Ap3m1 – AP-3 complex subunit mu-1 in Rattus norvegicus

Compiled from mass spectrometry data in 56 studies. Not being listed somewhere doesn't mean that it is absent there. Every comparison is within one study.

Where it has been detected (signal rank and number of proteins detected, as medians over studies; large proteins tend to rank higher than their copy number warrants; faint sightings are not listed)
• neurointermediate lobe of pituitary [#1100 of 7400 (2 studies, 960 to 1200)]
• INS-1E cells [#1100 of 6300 (2 studies, 910 to 1200)]
• NR8383 cells [#950 of 3700 (2 studies, 710 to 1200)]
• biotube graft [#630 of 1600 (1 study)]
• submandibular gland [#1200 of 4700 (1 study)]
• PC12 cells [#1100 of 3600 (3 studies, 740 to 1900)]
• cardiomyocytes [#1400 of 5500 (1 study)]
• NR8383 macrophages [#710 of 1300 (1 study)]
• heart ventricle [#970 of 2100 (1 study)]
• prostate [#1300 of 3900 (1 study)]
• INS-1 832/13 cells [#1300 of 3200 (1 study)]
• INS-1 cells [#1700 of 5000 (1 study)]
• cultured neuronal cells [#2000 of 6300 (1 study)]
• trigeminal ganglion [#1700 of 4800 (1 study)]
• cerebellar white matter [#1800 of 4900 (1 study)]
• astrocytes [#1600 of 3700 (1 study)]
• lung [#1900 of 5100 (3 studies, 1400 to 2800)]
• thymus [#1800 of 3800 (1 study)]
• spleen [#1500 of 2600 (1 study)]
• spermatocytes [#1900 of 4300 (1 study)]
• atrial cardiomyocytes [#2000 of 4400 (1 study)]
• frontal cortex [#2500 of 6700 (1 study)]
• kidney tubules [#2300 of 5900 (1 study)]
• cerebellum molecular layer [#2200 of 5100 (1 study)]
• kidney [#2200 of 5100 (5 studies, 1400 to 2900)]
• heart [#2300 of 5500 (4 studies, 2000 to 3000)]
• cortical neurons [#1900 of 3300 (2 studies, 1400 to 2400)]
• brain [#2400 of 5500 (2 studies, 1500 to 3300)]
• Sertoli cells [#2200 of 4400 (1 study)]
• testis [#2200 of 4200 (2 studies, 1500 to 2900)]
• liver [#2200 of 4300 (4 studies, 2000 to 2500)]
• hippocampus [#3100 of 8000 (3 studies, 2100 to 3200)]
• right ventricle [#2600 of 5300 (1 study)]
• spermatids [#2300 of 4200 (1 study)]
• heart left ventricle [#2200 of 3600 (2 studies, 1900 to 2400)]
• bone marrow mesenchymal stromal cells [#3100 of 7300 (1 study)]
• lateral septum [#2300 of 3800 (1 study)]
• left ventricle [#2800 of 5400 (1 study)]
• right atrium [#2900 of 5700 (1 study)]
• left atrium [#2900 of 5600 (1 study)]
• RCS cells [#2300 of 3400 (1 study)]
• glomerulus [#3100 of 6200 (1 study)]
• spinal cord [#2700 of 4600 (2 studies, 1900 to 3500)]
• R28 cells [#2600 of 4200 (1 study)]
• heart primordium [#3500 of 7200 (1 study)]
• primitive heart tube [#3800 of 7100 (1 study)]
• medial prefrontal cortex [#3000 of 4500 (1 study)]

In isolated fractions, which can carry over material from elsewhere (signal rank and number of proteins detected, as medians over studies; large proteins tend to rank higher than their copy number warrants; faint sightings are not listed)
• INS-1E cells, cytoplasm [#530 of 6800 (1 study)]
• INS-1E cells, membranes [#1100 of 9300 (1 study)]
• INS-1E cells, nucleus [#2500 of 9300 (1 study)]

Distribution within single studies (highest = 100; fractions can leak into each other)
• kidney 100, testis 74, lung 72, skeletal muscle 32
• fractions of INS-1E cells: cytoplasm 100, whole 41, membranes 30, nucleus 11

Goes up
• angiotumoroid (tumor cells plus microvascular fragments) vs tumor cell spheroid [angiotumoroids of primary rat breast tumor cells co-cultured with adipose-derived microvascular fragments in low-attachment culture vs spheroids of primary rat breast tumor cells grown in low-attachment culture]: 1.7-fold (n=4)

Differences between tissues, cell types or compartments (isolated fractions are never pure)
• synaptic vesicle fraction vs synaptosome fraction [Rattus norvegicus brain]: 3.8-fold lower (n=3)
• cytoplasm vs total lysate [Rattus norvegicus INS-1E cells]: 1.9-fold higher (n=3)
• membrane fraction vs total lysate [Rattus norvegicus INS-1E cells]: 1.6-fold lower (n=3)
• nucleus vs total lysate [Rattus norvegicus INS-1E cells]: 3.8-fold lower (n=3)
• liver vs brain [Rattus norvegicus]: 2.5-fold lower (n=8, technical repeats)
• leg muscle vs kidney [Rattus norvegicus]: 2.9-fold lower (n=4)